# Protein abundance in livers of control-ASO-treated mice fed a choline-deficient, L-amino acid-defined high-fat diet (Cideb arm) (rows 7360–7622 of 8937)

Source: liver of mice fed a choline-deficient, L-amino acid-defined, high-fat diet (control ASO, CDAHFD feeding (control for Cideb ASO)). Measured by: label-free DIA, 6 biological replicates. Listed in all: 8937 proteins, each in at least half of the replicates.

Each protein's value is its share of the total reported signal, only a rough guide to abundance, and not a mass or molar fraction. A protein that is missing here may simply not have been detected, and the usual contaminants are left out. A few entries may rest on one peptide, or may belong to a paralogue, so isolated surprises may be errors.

BTB/POZ domain-containing protein KCTD21 (Kctd21): 1.5 ppm; Forkhead box protein O1 (Foxo1): 1.5 ppm; Sodium-coupled neutral amino acid symporter 2 (Slc38a2): 1.5 ppm, seen in 4 of 6; Serum response factor-binding protein 1 (Srfbp1): 1.5 ppm; TSC22 domain family protein 1 (Tsc22d1): 1.5 ppm; Palmitoyltransferase ZDHHC20 (Zdhhc20): 1.5 ppm, seen in 5 of 6; Ras association domain-containing protein 6 (Rassf6): 1.5 ppm, seen in 5 of 6; TBC1 domain family, member 16 (Tbc1d16): 1.5 ppm; Nuclear receptor subfamily 5 group A member 2 (Nr5a2): 1.5 ppm, seen in 5 of 6; Histone H3-like centromeric protein A (Cenpa): 1.5 ppm; AKT-interacting protein (Aktip): 1.5 ppm; Serine/threonine-protein kinase ULK1 (Ulk1): 1.5 ppm; Arginine-glutamic acid dipeptide repeats protein (Rere): 1.5 ppm.
Protein adenylyltransferase FICD (Ficd): 1.5 ppm; Phosphatidate phosphatase LPIN3 (Lpin3): 1.5 ppm; Protein GUCD1 (Gucd1): 1.5 ppm; Rieske domain-containing protein (Rfesd): 1.5 ppm; Leucine-rich repeat serine/threonine-protein kinase 1 (Lrrk1): 1.5 ppm; Ras-related and estrogen-regulated growth inhibitor (Rerg): 1.5 ppm; Structural maintenance of chromosomes protein 5 (Smc5): 1.5 ppm; Pogo transposable element with ZNF domain (Pogz): 1.5 ppm; Adhesion G protein-coupled receptor G3 (Adgrg3): 1.5 ppm; Protocadherin gamma C3 (Pcdhgc3): 1.5 ppm, seen in 5 of 6; Alpha-ketoglutarate-dependent dioxygenase alkB homolog 4 (Alkbh4): 1.5 ppm; DNA polymerase alpha catalytic subunit (Pola1): 1.5 ppm; Microtubule-associated serine/threonine-protein kinase 3 (Mast3): 1.5 ppm.
P2R1A-PPP2R2A-interacting phosphatase regulator 1 (Pabir1): 1.5 ppm; Zinc finger protein 687 (Znf687): 1.5 ppm; Zinc finger protein 511 (Znf511): 1.5 ppm, seen in 5 of 6; Low-density lipoprotein receptor-related protein 6 (Lrp6): 1.5 ppm; Beta-1,4-galactosyltransferase 7 (B4galt7): 1.5 ppm, seen in 4 of 6; Zinc finger CCCH-type with G patch domain-containing protein (Zgpat): 1.4 ppm; EMILIN-2 (Emilin2): 1.4 ppm, seen in 5 of 6; Plasma membrane calcium-transporting ATPase 2 (Atp2b2): 1.4 ppm; Fibroleukin (Fgl2): 1.4 ppm; Reversion-inducing cysteine-rich protein with Kazal motifs (Reck): 1.4 ppm; E3 SUMO-protein ligase PIAS3 (Pias3/Pias2): 1.4 ppm; Zinc finger and BTB domain-containing protein 11 (Zbtb11): 1.4 ppm; Histone H2B type 1-C/E/G (H2bc4/H2bc9/H2bc7/…): 1.4 ppm.
SWI/SNF-related matrix-associated actin-dependent regulator of chromatin subfamily D member 1 (Smarcd1): 1.4 ppm; Retinoblastoma-like protein 2 (Rbl2): 1.4 ppm; Asparagine synthetase domain-containing protein 1 (Asnsd1): 1.4 ppm; Cytospin-B (Specc1): 1.4 ppm; Spondin-1 (Spon1): 1.4 ppm, seen in 5 of 6; Rho GTPase-activating protein 31 (Arhgap31): 1.4 ppm; Dynein axonemal assembly factor 9 (Dnaaf9): 1.4 ppm; Proline-rich protein 14 (Prr14): 1.4 ppm; Voltage-gated hydrogen channel 1 (Hvcn1): 1.4 ppm; Origin recognition complex subunit 4 (Orc4): 1.4 ppm; BLOC-2 complex member HPS6 (Hps6): 1.4 ppm; Tyrosine-protein kinase FRK (Frk): 1.4 ppm; Bromodomain-containing protein 1 (Brd1): 1.4 ppm.
Dixin (Dixdc1): 1.4 ppm; Ectonucleoside triphosphate diphosphohydrolase 4 (Entpd4): 1.4 ppm; Synaptotagmin-like protein 4 (Sytl4): 1.4 ppm; Transcription factor MafK (Mafk): 1.4 ppm; NHS-like protein 1 (Nhsl1): 1.4 ppm; Chloride intracellular channel protein 5 (Clic5): 1.4 ppm; Condensin complex subunit 1 (Ncapd2): 1.4 ppm; Leucine zipper putative tumor suppressor 3 (Lzts3): 1.4 ppm; Major prion protein (Prnp): 1.4 ppm; PRKR-interacting protein 1 (Prkrip1): 1.4 ppm; F-box/WD repeat-containing protein 5 (Fbxw5): 1.4 ppm; Dystrophia myotonica WD repeat-containing protein (Dmwd): 1.4 ppm; Btk-PH-domain binding protein (Mllt1): 1.4 ppm, seen in 5 of 6.
Nuclear transcription factor Y subunit alpha (Nfya): 1.4 ppm, seen in 3 of 6; Segment polarity protein dishevelled homolog DVL-2 (Dvl2): 1.4 ppm; Arginine/serine-rich protein PNISR (Pnisr): 1.4 ppm; Cyclin-dependent kinase 12 (Cdk12): 1.4 ppm; Cysteine-rich hydrophobic domain-containing protein 2 (Chic2): 1.4 ppm, seen in 5 of 6; Potassium channel tetramerisation domain containing 17 (Kctd17): 1.4 ppm; Ataxin-1-like (Atxn1l): 1.4 ppm; HAUS augmin-like complex, subunit 6 (Haus6): 1.4 ppm; Protein broad-minded (Tbc1d32): 1.4 ppm; Ribitol 5-phosphate transferase FKRP (Fkrp): 1.4 ppm, seen in 4 of 6; PAN2-PAN3 deadenylation complex subunit Pan3 (Pan3): 1.4 ppm; General transcription factor IIH subunit 1 (Gtf2h1): 1.4 ppm; Carbonic anhydrase 13 (Ca13): 1.4 ppm.
Phosphatase and actin regulator (Phactr2): 1.4 ppm, seen in 5 of 6; Cytochrome P450 CYP2J9 (Cyp2j9): 1.4 ppm; Membrane-associated phosphatidylinositol transfer protein 1 (Pitpnm1): 1.4 ppm; Protein kinase C epsilon type (Prkce): 1.4 ppm; Mitotic deacetylase associated SANT domain protein (Mideas): 1.4 ppm; HAUS augmin-like complex subunit 2 (Haus2): 1.4 ppm; PR domain containing 2, with ZNF domain (Prdm2): 1.4 ppm; E3 ubiquitin-protein ligase RNF115 (Rnf115): 1.4 ppm; Ribosomal protein S6 kinase alpha-5 (Rps6ka5): 1.4 ppm; Sentrin-specific protease 6 (Senp6): 1.4 ppm; XK-related protein 9 (Xkr9): 1.4 ppm; PML-RARA-regulated adapter molecule 1 (Pram1): 1.4 ppm; Adhesion G protein-coupled receptor L4 (Adgrl4): 1.4 ppm.
Retinitis pigmentosa 9 protein homolog (rp9): 1.4 ppm; Cardiotrophin-1 (Ctf1): 1.4 ppm; Trophoblast glycoprotein-like (Tpbgl): 1.4 ppm; F-box/SPRY domain-containing protein 1 (Fbxo45): 1.4 ppm; Raftlin (Rftn1): 1.4 ppm; Friend leukemia integration 1 transcription factor (Fli1): 1.4 ppm; Alpha-ketoglutarate-dependent dioxygenase alkB homolog 7, mitochondrial (Alkbh7): 1.4 ppm; Helicase-like transcription factor (Hltf): 1.4 ppm; F-box/WD repeat-containing protein 8 (Fbxw8): 1.4 ppm, seen in 5 of 6; Transforming growth factor beta-1 proprotein (Tgfb1): 1.4 ppm; Beta-1,3-galactosyltransferase 1 (B3galt1): 1.4 ppm; Dickkopf-related protein 3 (Dkk3): 1.4 ppm, seen in 5 of 6; NAD(P)H pyrophosphatase NUDT13, mitochondrial (Nudt13): 1.4 ppm.
RILP-like protein 1 (Rilpl1): 1.4 ppm; Nuclear receptor subfamily 2 group C member 2 (Nr2c2): 1.4 ppm; NFATC2-interacting protein (Nfatc2ip): 1.4 ppm; Four and a half LIM domains protein 2 (Fhl2): 1.4 ppm; Vesicle-associated membrane protein 4 (Vamp4): 1.4 ppm; Mitochondrial import receptor subunit TOM5 homolog (Tomm5): 1.4 ppm; E3 ubiquitin-protein ligase RING1 (Ring1): 1.4 ppm; High mobility group protein HMGI-C (Hmga2): 1.4 ppm; Monocarboxylate transporter 8 (Slc16a2): 1.4 ppm; Cyclic AMP-dependent transcription factor ATF-6 alpha (Atf6): 1.4 ppm; Hyccin (Hycc1): 1.4 ppm; Rap guanine nucleotide exchange factor 2 (Rapgef2): 1.4 ppm; NEDD4-binding protein 2-like 2 (N4bp2l2): 1.4 ppm.
HAUS augmin-like complex subunit 4 (Haus4): 1.4 ppm; Zinc finger protein 37 (Zfp37/Znf431): 1.4 ppm; Ras association domain-containing protein 3 (Rassf3): 1.4 ppm; Solute carrier family 25 member 47 (Slc25a47): 1.4 ppm; Zinc finger protein 655 (Znf655): 1.4 ppm; PHD finger protein 14 (Phf14): 1.4 ppm; Connector enhancer of kinase suppressor of ras 2 (Cnksr2/Cnksr3): 1.4 ppm; Lysine-specific demethylase 3A (Kdm3a): 1.4 ppm; Zinc finger protein 800 (Znf800): 1.4 ppm; Pseudouridylate synthase TRUB2, mitochondrial (Trub2): 1.4 ppm; HAUS augmin-like complex subunit 1 (Haus1): 1.4 ppm; Tectonin beta-propeller repeat-containing protein 1 (Tecpr1): 1.4 ppm; Beta-1,3-glucosyltransferase (B3glct): 1.4 ppm.
Bromodomain-containing protein 9 (Brd9): 1.4 ppm; Mitogen-activated protein kinase kinase kinase kinase 2 (Map4k2): 1.4 ppm; Leucine-rich repeat and calponin homology domain-containing protein 4 (Lrch4): 1.4 ppm; Urokinase plasminogen activator surface receptor (Plaur): 1.4 ppm, seen in 5 of 6; Peregrin (Brpf1): 1.4 ppm; Immunoglobulin heavy variable 1-62-2 (Ighv1-62-2): 1.4 ppm, seen in 5 of 6; Cilia- and flagella-associated protein 418 (Cfap418): 1.4 ppm, seen in 5 of 6; DNA topoisomerase I, mitochondrial (Top1mt): 1.4 ppm; Aprataxin and PNK-like factor (Aplf): 1.4 ppm; CASP8 and FADD-like apoptosis regulator (Cflar): 1.4 ppm; TBC1 domain family member 4 (Tbc1d4): 1.4 ppm; rRNA-processing protein UTP23 homolog (Utp23): 1.4 ppm, seen in 5 of 6; Kinesin-like protein KIFC1 (Kifc1): 1.3 ppm.
DNA-directed RNA polymerase III subunit RPC4 (Polr3d): 1.3 ppm; FUN14 domain-containing protein 1 (Fundc1): 1.3 ppm; Zinc transporter ZIP11 (Slc39a11): 1.3 ppm, seen in 4 of 6; p53 and DNA damage-regulated protein 1 (Pdrg1): 1.3 ppm; Centrosome-associated protein 350 (Cep350): 1.3 ppm; Zinc finger FYVE domain-containing protein (Zfyve9): 1.3 ppm; Zinc finger protein 131 (Znf131): 1.3 ppm; Immunoglobulin heavy variable 5-12 (Ighv5-12): 1.3 ppm, seen in 4 of 6; Ribosomal biogenesis factor (Rbis): 1.3 ppm; Ninjurin-1 (Ninj1): 1.3 ppm; IQ motif and SEC7 domain-containing protein 2 (Iqsec2): 1.3 ppm; AT-rich interactive domain-containing protein 4B (Arid4b/Arid4a): 1.3 ppm; Interferon-induced protein 44 (Ifi44): 1.3 ppm.
Integrin beta-1-binding protein 1 (Itgb1bp1): 1.3 ppm; Fibrillin-1 (Fbn1): 1.3 ppm, seen in 5 of 6; AT-rich interactive domain-containing protein 4A (Arid4a): 1.3 ppm; Transmembrane protein 248 (Tmem248): 1.3 ppm; Sodium/nucleoside cotransporter 2 (Slc28a2): 1.3 ppm; Xaa-Arg dipeptidase (Pm20d2): 1.3 ppm; SH3KBP1-binding protein 1 (Shkbp1): 1.3 ppm; Proteoglycan 3 (Prg3): 1.3 ppm; Probable JmjC domain-containing histone demethylation protein 2C (Jmjd1c): 1.3 ppm; Phospholipid phosphatase 2 (Plpp2): 1.3 ppm; FYVE, RhoGEF and PH domain-containing protein 5 (Fgd5): 1.3 ppm; Beta/gamma crystallin domain-containing protein 3 (Crybg3): 1.3 ppm; Ashwin (Q922M7): 1.3 ppm.
Growth/differentiation factor 2 (Gdf2): 1.3 ppm; Dermatan-sulfate epimerase (Dse): 1.3 ppm; Interferon regulatory factor 8 (Irf8): 1.3 ppm; H-2 class I histocompatibility antigen, Q8 alpha chain (H2-Q8): 1.3 ppm; Pancreatic triacylglycerol lipase (Pnlip): 1.3 ppm; E3 ubiquitin-protein ligase RNF187 (Rnf187): 1.3 ppm; Dual specificity calcium/calmodulin-dependent 3',5'-cyclic nucleotide phosphodiesterase 1A (Pde1a): 1.3 ppm; Leiomodin-1 (Lmod1): 1.3 ppm, seen in 5 of 6; DCN1-like protein 4 (Dcun1d4): 1.3 ppm; E3 ubiquitin-protein ligase TRIM7 (Trim7): 1.3 ppm; Purkinje cell protein 4-like protein 1 (Pcp4l1): 1.3 ppm; Nephronectin (Npnt): 1.3 ppm; TGF-beta-activated kinase 1 and MAP3K7-binding protein 2 (Tab2): 1.3 ppm.
PHD finger protein 10 (Phf10): 1.3 ppm; Zinc finger, C3H1-type containing (Zfc3h1): 1.3 ppm; Hemojuvelin (Hjv): 1.3 ppm; Zinc finger protein with KRAB and SCAN domains 1 (Zkscan1): 1.3 ppm; Inositol 1,4,5-triphosphate receptor associated 2 (Irag2): 1.3 ppm; Programmed cell death protein 7 (Pdcd7): 1.3 ppm; Plexin-A1 (Plxna1): 1.3 ppm; GPN-loop GTPase 2 (Gpn2): 1.3 ppm; Scavenger receptor class F member 1 (Scarf1): 1.3 ppm; TRPM8 channel-associated factor 2 (Tcaf2): 1.3 ppm; Protein FAN (Nsmaf): 1.3 ppm; Protein phosphatase 1 regulatory subunit 14B (Ppp1r14b): 1.3 ppm, seen in 3 of 6; Cytochrome P450, family 4, subfamily f, polypeptide 17 (Cyp4f17): 1.3 ppm.
Zinc finger protein 609 (Znf609): 1.3 ppm; Poly(A) RNA polymerase GLD2 (Tent2): 1.3 ppm, seen in 5 of 6; Annexin A9 (Anxa9): 1.3 ppm, seen in 4 of 6; Non-structural maintenance of chromosomes element 3 homolog (Nsmce3): 1.3 ppm; Cathepsin K (Ctsk): 1.3 ppm; Junctional cadherin 5-associated protein (Jcad): 1.3 ppm; Protein CLEC16A (Clec16a): 1.3 ppm; Inositol 1,4,5-trisphosphate receptor-interacting protein (Itprip): 1.3 ppm, seen in 5 of 6; Transcription termination factor 2 (Ttf2): 1.3 ppm; LIM domain-containing protein ajuba (Ajuba): 1.3 ppm; PRELI domain containing protein 3B (Prelid3b): 1.3 ppm, seen in 5 of 6; Calcium/calmodulin-dependent protein kinase kinase 2 (Camkk2): 1.3 ppm; RNA-binding motif protein, X-linked 2 (Rbmx2): 1.3 ppm.
BTB/POZ domain-containing protein KCTD3 (Kctd3): 1.3 ppm, seen in 5 of 6; Calcineurin binding protein 1 (Cabin1): 1.3 ppm; Gametogenetin-binding protein 2 (Ggnbp2): 1.3 ppm; Sharpin (Sharpin): 1.3 ppm; UDP-GalNAc:beta-1,3-N-acetylgalactosaminyltransferase 2 (B3galnt2): 1.3 ppm; Cell cycle checkpoint control protein RAD9A (Rad9a): 1.3 ppm; MAP kinase-interacting serine/threonine-protein kinase 2 (Mknk2): 1.3 ppm; Msx2-interacting protein (Spen): 1.3 ppm; GA-binding protein subunit beta-2 (Gabpb2): 1.3 ppm; TGF-beta receptor type-2 (Tgfbr2): 1.3 ppm; ATP-dependent RNA helicase DHX33 (Dhx33): 1.3 ppm; Nuclear exosome regulator NRDE2 (Nrde2): 1.3 ppm; Semaphorin-4C (Sema4c): 1.3 ppm, seen in 5 of 6.
Regulatory factor X-associated protein (Rfxap): 1.3 ppm, seen in 4 of 6; E3 SUMO-protein ligase NSE2 (Nsmce2): 1.3 ppm; Zinc finger protein 869 (Zfp869): 1.3 ppm; Zinc finger protein 280C (Znf280c): 1.3 ppm, seen in 5 of 6; Vascular endothelial zinc finger 1 (Vezf1): 1.3 ppm; ATP-binding cassette sub-family G member 3 (Abcg3): 1.3 ppm; TELO2-interacting protein 1 homolog (Tti1): 1.3 ppm; Tyrosine-protein kinase Tec (Tec): 1.3 ppm; Plasminogen receptor (KT) (Plgrkt): 1.3 ppm, seen in 4 of 6; Serine/threonine-protein kinase Nek4 (Nek4): 1.3 ppm; Pygopus 2 (Pygo2): 1.3 ppm, seen in 4 of 6; Ubiquitin-like protein 3 (Ubl3): 1.3 ppm; Microspherule protein 1 (Mcrs1): 1.3 ppm.
T-lymphocyte surface antigen Ly-9 (Ly9): 1.3 ppm; Protein-S-isoprenylcysteine O-methyltransferase (Icmt): 1.3 ppm, seen in 4 of 6; ATP-binding cassette sub-family A member 9 (Abca9): 1.3 ppm; Sodium channel modifier 1 (Scnm1): 1.3 ppm; Tetratricopeptide repeat protein 39A (Ttc39a): 1.3 ppm, seen in 5 of 6; Polyamine-transporting ATPase 13A2 (Atp13a2): 1.3 ppm, seen in 5 of 6; RAB6-interacting golgin (Gorab): 1.3 ppm; Swi5-dependent recombination DNA repair protein 1 homolog (Sfr1): 1.3 ppm; Serine/threonine-protein kinase tousled-like 2 (Tlk2): 1.3 ppm; Kelch-like protein 24 (Klhl24): 1.2 ppm; Endothelial lipase (Lipg): 1.2 ppm; MAP kinase-activating death domain protein (Madd): 1.2 ppm; Zinc finger protein 106 (Znf106): 1.2 ppm.
Chloride channel protein 2 (Clcn2): 1.2 ppm; Prolyl endopeptidase FAP (Fap): 1.2 ppm; Periphilin-1 (Pphln1): 1.2 ppm; Transcription factor PU.1 (Spi1): 1.2 ppm, seen in 5 of 6; NF-kappa-B inhibitor epsilon (Nfkbie): 1.2 ppm; Host cell factor 2 (Hcfc2): 1.2 ppm; Interferon-induced protein with tetratricopeptide repeats 3B (Ifit3b): 1.2 ppm; Creatine kinase U-type, mitochondrial (Ckmt1): 1.2 ppm, seen in 3 of 6; Helicase ARIP4 (Rad54l2): 1.2 ppm; Ribonuclease H1 (Rnaseh1): 1.2 ppm; Probable helicase with zinc finger domain (Helz): 1.2 ppm; Josephin-1 (Josd1): 1.2 ppm; Leucine-rich repeat-containing protein 28 (Lrrc28): 1.2 ppm.
Papilin (Papln): 1.2 ppm; UV-stimulated scaffold protein A (Uvssa): 1.2 ppm, seen in 5 of 6; Endothelin receptor type B (Ednrb): 1.2 ppm.